## Caenorhabditis elegans C42D4.1 SXP/RAL-2 family protein Ani s 5-like cation-binding domain-containing protein

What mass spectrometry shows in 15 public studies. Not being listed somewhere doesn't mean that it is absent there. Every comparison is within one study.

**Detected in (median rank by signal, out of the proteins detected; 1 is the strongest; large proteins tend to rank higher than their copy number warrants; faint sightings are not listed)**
- whole organism — no. 420 of 3800 (3 studies, 390 to 690)
- young adult — no. 500 of 4900 (3 studies, 440 to 630)
- whole animal — no. 980 of 4100 (2 studies, 780 to 1200)
- whole body — no. 1300 of 5100 (3 studies, 700 to 1300)
- intestine — no. 1200 of 1800 (1 study)
- adult worm — no. 1300 of 2100 (1 study)
- gonad — no. 1500 of 2500 (1 study)

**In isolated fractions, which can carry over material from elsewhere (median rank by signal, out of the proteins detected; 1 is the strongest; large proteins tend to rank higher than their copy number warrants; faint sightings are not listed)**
- whole-animal lysate, soluble fraction — no. 910 of 4000 (1 study)

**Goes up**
- adult day 10 vs adult day 1 [single whole adult Caenorhabditis elegans worms]: 59× (n=10)
- adult day 5 vs adult day 1 [single whole adult Caenorhabditis elegans worms]: 31× (n=11)
- UV-B (60 mJ/cm2, 6 h) vs mock treatment [whole L1 larvae of Caenorhabditis elegans (wild type N2)]: 9.5× (n=5)
- UV-B (60 mJ/cm2, 6 h) vs mock treatment [whole L1 larvae of Caenorhabditis elegans lin-52(n771) mutants]: 6.9× (n=5)
- day 5 vs day 1 of adulthood, wild type [whole adult C. elegans worms]: 6.4× (n=4)
- day 15 vs day 1 of adulthood, wild type [whole adult C. elegans worms]: 7.8× (n=4)
- ncl-1 RNAi vs control RNAi at adult day 2 [whole adult Caenorhabditis elegans worms fed E. coli HT115]: 2.1× (n=5)
- adult day 12 vs adult day 2, both control RNAi [whole adult Caenorhabditis elegans worms fed E. coli HT115]: 18× (n=5)
- 200 µg/mL silica nanoparticles vs water mock control [whole 4-day-old adult Caenorhabditis elegans EG1285 unc-47p::GFP GABAergic reporter worms]: 2.5× (n=6)
- cisplatin (300 ug/ml, 6 h) vs untreated [1-day-old adult Caenorhabditis elegans wild-type worms]: 1.5× (n=4)
- cisplatin (300 ug/ml, 6 h) vs untreated, in sek-1 mutants [1-day-old adult Caenorhabditis elegans sek-1 mutant worms]: 1.5× (n=4)

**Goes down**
- mobility class C vs mobility class A [single whole aged Caenorhabditis elegans worms]: 3.2× (n=10)
- mobility class C vs mobility class B [single whole aged Caenorhabditis elegans worms]: 3.3× (n=10)
- tif-1A RNAi vs control RNAi at adult day 12 [whole adult Caenorhabditis elegans worms fed E. coli HT115]: 1.5× (n=5)